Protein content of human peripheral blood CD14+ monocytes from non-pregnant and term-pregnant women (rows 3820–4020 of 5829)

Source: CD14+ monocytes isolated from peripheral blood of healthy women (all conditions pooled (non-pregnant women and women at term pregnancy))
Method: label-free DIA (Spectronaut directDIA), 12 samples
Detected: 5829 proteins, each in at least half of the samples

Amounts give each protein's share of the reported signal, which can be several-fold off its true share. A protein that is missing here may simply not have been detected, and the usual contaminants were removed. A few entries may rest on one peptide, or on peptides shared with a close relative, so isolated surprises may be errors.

Gene	Accession	Description	Abundance (ppm)	Seen in
C17orf75	Q9HAS0	Protein Njmu-R1	4	12/12
TMX2	Q9Y320	Thioredoxin-related transmembrane protein 2	4	12/12
OTUD6B	Q8N6M0	Deubiquitinase OTUD6B	4	12/12
MTIF2	P46199	Translation initiation factor IF-2, mitochondrial	4	12/12
GSDMA	Q96QA5	Gasdermin-A	4	12/12
TMPPE	Q6ZT21	Transmembrane protein with metallophosphoesterase domain	4	12/12
ZMIZ1	Q9ULJ6	Zinc finger MIZ domain-containing protein 1	4	12/12
RHOC	P08134	Rho-related GTP-binding protein RhoC	4	10/12
HLA-E	P13747	HLA class I histocompatibility antigen, alpha chain E	4	12/12
GLMN	Q92990	Glomulin	4	12/12
GTF2F1	P35269	General transcription factor IIF subunit 1	3.9	12/12
CDC27	P30260	Cell division cycle protein 27 homolog	3.9	12/12
LRCH1	Q9Y2L9	Leucine-rich repeat and calponin homology domain-containing protein 1	3.9	12/12
MARCHF5	Q9NX47	E3 ubiquitin-protein ligase MARCHF5	3.9	12/12
ADAM17	P78536	Disintegrin and metalloproteinase domain-containing protein 17	3.9	12/12
ADAM8	P78325	Disintegrin and metalloproteinase domain-containing protein 8	3.9	12/12
CNTRL	Q7Z7A1	Centriolin	3.9	12/12
DUSP1	P28562	Dual specificity protein phosphatase 1	3.9	9/12
ZNF22	P17026	Zinc finger protein 22	3.9	12/12
GRK3	P35626	G protein-coupled receptor kinase 3	3.9	12/12
SNX30	Q5VWJ9	Sorting nexin-30	3.9	12/12
PDCL3	Q9H2J4	Phosducin-like protein 3	3.9	12/12
NGLY1	Q96IV0	Peptide-N(4)-(N-acetyl-beta-glucosaminyl)asparagine amidase	3.9	12/12
NUDT19	A8MXV4	Acyl-coenzyme A diphosphatase NUDT19	3.9	12/12
NCDN	Q9UBB6	Neurochondrin	3.9	12/12
ZC3H4	Q9UPT8	Zinc finger CCCH domain-containing protein 4	3.9	12/12
RPP30	P78346	Ribonuclease P protein subunit p30	3.9	12/12
PITPNC1	Q9UKF7	Cytoplasmic phosphatidylinositol transfer protein 1	3.9	12/12
LTN1	O94822	E3 ubiquitin-protein ligase listerin	3.9	12/12
SH3TC1	Q8TE82	SH3 domain and tetratricopeptide repeat-containing protein 1	3.9	12/12
UBR7	Q8N806	Putative E3 ubiquitin-protein ligase UBR7	3.9	12/12
TTC39C	Q8N584	Tetratricopeptide repeat protein 39C	3.9	12/12
FCHO1	O14526	F-BAR domain only protein 1	3.8	12/12
LILRA3	Q8N6C8	Leukocyte immunoglobulin-like receptor subfamily A member 3	3.8	12/12
TMED3	Q9Y3Q3	Transmembrane emp24 domain-containing protein 3	3.8	12/12
SLC25A22	A0A0D9SEI9	Mitochondrial glutamate carrier 1	3.8	12/12
SLCO4C1	Q6ZQN7	Solute carrier organic anion transporter family member 4C1	3.8	12/12
CDK7	P50613	Cyclin-dependent kinase 7	3.8	12/12
TGFBRAP1	Q8WUH2	Transforming growth factor-beta receptor-associated protein 1	3.8	12/12
SGPL1	O95470	Sphingosine-1-phosphate lyase 1	3.8	12/12
TMEM258	P61165	Dolichyl-diphosphooligosaccharide--protein glycosyltransferase subunit TMEM258	3.8	12/12
DGUOK	Q16854	Deoxyguanosine kinase, mitochondrial	3.8	12/12
HEATR3	Q7Z4Q2	HEAT repeat-containing protein 3	3.8	12/12
SELENOO	Q9BVL4	Protein adenylyltransferase SelO, mitochondrial	3.8	12/12
CGGBP1	Q9UFW8	CGG triplet repeat-binding protein 1	3.8	12/12
YTHDC1	Q96MU7	YTH domain-containing protein 1	3.8	12/12
YIPF5	Q969M3	Protein YIPF5	3.8	12/12
MAEA	Q7L5Y9	E3 ubiquitin-protein transferase MAEA	3.8	12/12
CXCR2	P25025	C-X-C chemokine receptor type 2	3.8	12/12
BORCS8	Q96FH0	BLOC-1-related complex subunit 8	3.8	12/12
ZNF638	Q14966	Zinc finger protein 638	3.8	12/12
COA7	Q96BR5	Cytochrome c oxidase assembly factor 7	3.8	12/12
TRA2A	Q13595	Transformer-2 protein homolog alpha	3.8	12/12
SFXN2	Q96NB2	Sideroflexin-2	3.8	12/12
RAB37	Q96AX2	Ras-related protein Rab-37	3.7	12/12
CSF1R	P07333	Macrophage colony-stimulating factor 1 receptor	3.7	12/12
SQSTM1	Q13501	Sequestosome-1	3.7	12/12
COG7	P83436	Conserved oligomeric Golgi complex subunit 7	3.7	12/12
ZFYVE16	Q7Z3T8	Zinc finger FYVE domain-containing protein 16	3.7	12/12
TMT1B	Q6UX53	Thiol S-methyltransferase TMT1B	3.7	12/12
COPS7A	Q9UBW8	COP9 signalosome complex subunit 7a	3.7	12/12
EMC4	Q5J8M3	ER membrane protein complex subunit 4	3.7	12/12
CLMN	Q96JQ2	Calmin	3.7	12/12
GTF2A1	P52655	Transcription initiation factor IIA subunit 1	3.7	12/12
CRK	P46108	Adapter molecule crk	3.7	12/12
CHPF2	Q9P2E5	Chondroitin sulfate glucuronyltransferase	3.7	12/12
TAOK1	Q7L7X3	Serine/threonine-protein kinase TAO1	3.7	12/12
IFIH1	Q9BYX4	Interferon-induced helicase C domain-containing protein 1	3.7	12/12
DHX57	Q6P158	Putative ATP-dependent RNA helicase DHX57	3.7	12/12
COX6A1	P12074	Cytochrome c oxidase subunit 6A1, mitochondrial	3.7	12/12
MACO1	Q8N5G2	Macoilin	3.7	11/12
MEF2C	Q06413	Myocyte-specific enhancer factor 2C	3.7	12/12
UBXN8	A0A087X0J2	UBX domain-containing protein 8	3.7	12/12
PGM3	O95394	Phosphoacetylglucosamine mutase	3.7	12/12
DEGS1	O15121	Sphingolipid delta(4)-desaturase DES1	3.7	12/12
HACD2	Q6Y1H2	Very-long-chain (3R)-3-hydroxyacyl-CoA dehydratase 2	3.7	12/12
MEAK7	Q6P9B6	MTOR-associated protein MEAK7	3.7	12/12
INPP5K	Q9BT40	Inositol polyphosphate 5-phosphatase K	3.6	12/12
ATP6V1F	Q16864	V-type proton ATPase subunit F	3.6	12/12
MT-ND1	P03886	NADH-ubiquinone oxidoreductase chain 1	3.6	12/12
RBM26	Q5T8P6	RNA-binding protein 26	3.6	12/12
EOGT	Q5NDL2	EGF domain-specific O-linked N-acetylglucosamine transferase	3.6	12/12
HMGCL	P35914	Hydroxymethylglutaryl-CoA lyase, mitochondrial	3.6	12/12
POLR3C	Q9BUI4	DNA-directed RNA polymerase III subunit RPC3	3.6	12/12
UBL5	Q9BZL1	Ubiquitin-like protein 5	3.6	12/12
TSC22D4	Q9Y3Q8	TSC22 domain family protein 4	3.6	12/12
OASL	Q15646	2'-5'-oligoadenylate synthase-like protein	3.6	12/12
PIP4K2B	A0A087WT35	Phosphatidylinositol 5-phosphate 4-kinase type-2 beta	3.6	12/12
POLR2L	P62875	DNA-directed RNA polymerases I, II, and III subunit RPABC5	3.6	12/12
TACO1	Q9BSH4	Translational activator of cytochrome c oxidase 1	3.6	12/12
A0A1W2PRB8	A0A1W2PRB8	Cofactor required for Sp1 transcriptional activation subunit 6	3.6	12/12
BCS1L	Q9Y276	Mitochondrial chaperone BCS1	3.6	12/12
ALDH1B1	P30837	Aldehyde dehydrogenase X, mitochondrial	3.6	12/12
PPIL4	Q8WUA2	Peptidyl-prolyl cis-trans isomerase-like 4	3.6	12/12
SMYD5	Q6GMV2	Protein-lysine N-trimethyltransferase SMYD5	3.6	12/12
COMMD6	Q7Z4G1	COMM domain-containing protein 6	3.6	12/12
HAL	P42357	Histidine ammonia-lyase	3.6	12/12
TRMT61A	Q96FX7	tRNA (adenine(58)-N(1))-methyltransferase catalytic subunit TRMT61A	3.6	12/12
MLLT1	Q03111	Protein ENL	3.6	12/12
CD59	P13987	CD59 glycoprotein	3.6	12/12
DNAJC19	Q96DA6	Mitochondrial import inner membrane translocase subunit TIM14	3.6	12/12
SAR1B	Q9Y6B6	Small COPII coat GTPase SAR1B	3.6	12/12
TSFM	P43897	Elongation factor Ts, mitochondrial	3.6	12/12
ASH1L	Q9NR48	Histone-lysine N-methyltransferase ASH1L	3.6	12/12
GPKOW	Q92917	G-patch domain and KOW motifs-containing protein	3.5	12/12
TMEM63A	O94886	Mechanosensitive cation channel TMEM63A	3.5	12/12
POLR1C	O15160	DNA-directed RNA polymerases I and III subunit RPAC1	3.5	12/12
UBXN6	Q9BZV1	UBX domain-containing protein 6	3.5	12/12
SFXN5	Q8TD22	Sideroflexin-5	3.5	12/12
DGAT1	O75907	Diacylglycerol O-acyltransferase 1	3.5	12/12
ASCC2	Q9H1I8	Activating signal cointegrator 1 complex subunit 2	3.5	12/12
POLDIP3	Q9BY77	Polymerase delta-interacting protein 3	3.5	12/12
SIAE	Q9HAT2	Sialate O-acetylesterase	3.5	12/12
SNW1	Q13573	SNW domain-containing protein 1	3.5	12/12
CST7	O76096	Cystatin-F	3.5	12/12
ARIH2	O95376	E3 ubiquitin-protein ligase ARIH2	3.5	12/12
GCH1	P30793	GTP cyclohydrolase 1	3.5	12/12
USE1	Q9NZ43	Vesicle transport protein USE1	3.5	12/12
NMD3	Q96D46	60S ribosomal export protein NMD3	3.5	12/12
DLG1	A0A0C4DFT3	Disks large homolog 1	3.5	12/12
P2RX1	P51575	P2X purinoceptor 1	3.5	12/12
FOCAD	Q5VW36	Focadhesin	3.5	12/12
IMP3	Q9NV31	U3 small nucleolar ribonucleoprotein protein IMP3	3.5	12/12
PPIL2	Q13356	RING-type E3 ubiquitin-protein ligase PPIL2	3.5	12/12
MYO1C	O00159	Unconventional myosin-Ic	3.5	12/12
EIF4G3	O43432	Eukaryotic translation initiation factor 4 gamma 3	3.5	12/12
SCAMP3	O14828	Secretory carrier-associated membrane protein 3	3.4	12/12
AGO4	Q9HCK5	Protein argonaute-4	3.4	12/12
MGMT	P16455	Methylated-DNA--protein-cysteine methyltransferase	3.4	12/12
ZBTB8OS	Q8IWT0	Protein archease	3.4	12/12
MED18	Q9BUE0	Mediator of RNA polymerase II transcription subunit 18	3.4	12/12
SMC6	Q96SB8	Structural maintenance of chromosomes protein 6	3.4	12/12
SBF1	O95248	Myotubularin-related protein 5	3.4	12/12
ODR4	Q5SWX8	Protein odr-4 homolog	3.4	12/12
KPNA1	P52294	Importin subunit alpha-5	3.4	12/12
NOL9	Q5SY16	Polynucleotide 5'-hydroxyl-kinase NOL9	3.4	12/12
CIAO3	Q9H6Q4	Cytosolic iron-sulfur assembly component 3	3.4	12/12
AKAP8	O43823	A-kinase anchor protein 8	3.4	12/12
RNF13	O43567	E3 ubiquitin-protein ligase RNF13	3.4	12/12
RPL7L1	Q6DKI1	Ribosomal protein uL30-like	3.4	12/12
SURF1	Q15526	Surfeit locus protein 1	3.4	12/12
FMR1	Q06787	Fragile X messenger ribonucleoprotein 1	3.4	12/12
STARD3NL	O95772	STARD3 N-terminal-like protein	3.4	12/12
FADD	Q13158	FAS-associated death domain protein	3.3	12/12
HLA-DMA	P28067	HLA class II histocompatibility antigen, DM alpha chain	3.3	12/12
ATRN	O75882	Attractin	3.3	12/12
INTS11	Q5TA45	Integrator complex subunit 11	3.3	12/12
CNEP1R1	Q8N9A8	Nuclear envelope phosphatase-regulatory subunit 1	3.3	12/12
SMAP	O00193	Small acidic protein	3.3	12/12
MLST8	Q9BVC4	Target of rapamycin complex subunit LST8	3.3	12/12
PRAF2	O60831	PRA1 family protein 2	3.3	12/12
FGD4	Q96M96	FYVE, RhoGEF and PH domain-containing protein 4	3.3	12/12
LTBP1	Q14766	Latent-transforming growth factor beta-binding protein 1	3.3	12/12
GCC1	Q96CN9	GRIP and coiled-coil domain-containing protein 1	3.3	12/12
CYP2S1	Q96SQ9	Cytochrome P450 2S1	3.3	12/12
PLEKHA2	Q9HB19	Pleckstrin homology domain-containing family A member 2	3.3	12/12
AGPAT1	Q99943	1-acyl-sn-glycerol-3-phosphate acyltransferase alpha	3.3	12/12
CHCHD7	Q9BUK0	Coiled-coil-helix-coiled-coil-helix domain-containing protein 7	3.3	12/12
PDHX	O00330	Pyruvate dehydrogenase protein X component, mitochondrial	3.3	12/12
COMMD4	Q9H0A8	COMM domain-containing protein 4	3.3	12/12
TXNDC9	O14530	Thioredoxin domain-containing protein 9	3.3	12/12
SHC1	P29353	SHC-transforming protein 1	3.3	12/12
CCDC91	Q7Z6B0	Coiled-coil domain-containing protein 91	3.3	12/12
SMPD4	Q9NXE4	Sphingomyelin phosphodiesterase 4	3.3	12/12
EPDR1	Q9UM22	Mammalian ependymin-related protein 1	3.3	12/12
UQCC1	Q9NVA1	Ubiquinol-cytochrome c reductase complex assembly factor 1	3.3	12/12
VWA5A	O00534	von Willebrand factor A domain-containing protein 5A	3.3	12/12
HSPA13	P48723	Heat shock 70 kDa protein 13	3.3	12/12
HPS3	Q969F9	BLOC-2 complex member HPS3	3.3	12/12
ANKRD22	Q5VYY1	Ankyrin repeat domain-containing protein 22	3.3	12/12
NIP7	Q9Y221	60S ribosome subunit biogenesis protein NIP7 homolog	3.3	12/12
PEX14	O75381	Peroxisomal membrane protein PEX14	3.2	12/12
APOH	P02749	Beta-2-glycoprotein 1	3.2	12/12
SAP130	Q9H0E3	Histone deacetylase complex subunit SAP130	3.2	11/12
DHRS1	Q96LJ7	Dehydrogenase/reductase SDR family member 1	3.2	12/12
PHAX	Q9H814	Phosphorylated adapter RNA export protein	3.2	12/12
MED14	O60244	Mediator of RNA polymerase II transcription subunit 14	3.2	12/12
CNPY4	Q8N129	Protein canopy homolog 4	3.2	12/12
TMEM245	Q9H330	Transmembrane protein 245	3.2	12/12
HPS5	Q9UPZ3	BLOC-2 complex member HPS5	3.2	12/12
ATAD1	Q8NBU5	Outer mitochondrial transmembrane helix translocase	3.2	12/12
TARS2	U3KQG0	Threonyl-tRNA synthetase	3.2	12/12
ELAC2	Q9BQ52	Zinc phosphodiesterase ELAC protein 2	3.2	12/12
KATNAL2	Q8IYT4	Katanin p60 ATPase-containing subunit A-like 2	3.2	12/12
INPP1	P49441	Inositol polyphosphate 1-phosphatase	3.2	12/12
GADD45GIP1	Q8TAE8	Large ribosomal subunit protein mL64	3.2	12/12
WDR41	Q9HAD4	WD repeat-containing protein 41	3.2	12/12
TPD52	P55327	Tumor protein D52	3.2	12/12
H0YIV9	H0YIV9	Glutamyl-tRNA(Gln) amidotransferase subunit C, mitochondrial	3.2	11/12
ARSD	P51689	Arylsulfatase D	3.2	12/12
EGLN1	Q9GZT9	Egl nine homolog 1	3.2	12/12
COG5	Q9UP83	Conserved oligomeric Golgi complex subunit 5	3.2	12/12
TIMP1	P01033	Metalloproteinase inhibitor 1	3.2	12/12
GTF3C3	Q9Y5Q9	General transcription factor 3C polypeptide 3	3.2	12/12
ADNP	Q9H2P0	Activity-dependent neuroprotector homeobox protein	3.2	12/12
NHLRC3	Q5JS37	NHL repeat-containing protein 3	3.2	12/12
PRNP	P04156	Major prion protein	3.2	12/12
MCUB	Q9NWR8	Calcium uniporter regulatory subunit MCUb, mitochondrial	3.2	12/12
MILR1	Q7Z6M3	Allergin-1	3.2	12/12
NDUFV3	P56181	NADH dehydrogenase [ubiquinone] flavoprotein 3, mitochondrial	3.2	12/12
RBCK1	Q9BYM8	RanBP-type and C3HC4-type zinc finger-containing protein 1	3.2	12/12